Title: Acetylglutamate kinase (argB), Akkermansia muciniphila

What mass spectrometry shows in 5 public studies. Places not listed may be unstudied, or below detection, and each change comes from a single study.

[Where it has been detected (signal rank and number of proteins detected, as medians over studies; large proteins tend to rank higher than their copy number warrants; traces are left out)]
• cultured cells — #370 of 1400 (4 studies, 280 to 430)

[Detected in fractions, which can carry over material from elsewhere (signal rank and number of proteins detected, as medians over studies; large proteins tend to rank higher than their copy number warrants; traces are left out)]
• cultured cells, extracellular vesicles — #88 of 1400 (2 studies, 60 to 120)

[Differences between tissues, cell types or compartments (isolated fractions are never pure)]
• extracellular vesicles vs EV-free supernatant — secreted fractions of Akkermansia muciniphila culture medium — 6.8x higher (n=3)